Title: HEL-S-34 – Epididymis secretory protein Li 34 in Homo sapiens [D9IAI1]

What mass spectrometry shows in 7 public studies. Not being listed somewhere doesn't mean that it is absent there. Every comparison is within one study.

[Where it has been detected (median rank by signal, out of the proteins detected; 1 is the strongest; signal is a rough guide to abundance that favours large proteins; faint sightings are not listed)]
liver microtissues [#110 of 1300 (1 study)]
coronary artery smooth muscle cells [#240 of 3600 (2 studies, 130 to 340)]
hTERT-BJ-5ta fibroblasts [#210 of 2300 (1 study)]
mitral valve [#220 of 780 (1 study)]

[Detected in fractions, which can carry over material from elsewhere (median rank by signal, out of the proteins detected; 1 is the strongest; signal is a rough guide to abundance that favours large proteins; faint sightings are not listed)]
RPE-1 cells, culture medium [#73 of 410 (1 study)]

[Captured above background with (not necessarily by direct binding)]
streptavidin pull-downs of cell-surface proximity-labelled human MEL562 melanoma cells | TLR7 probe vs IgG control | 11× (n=3)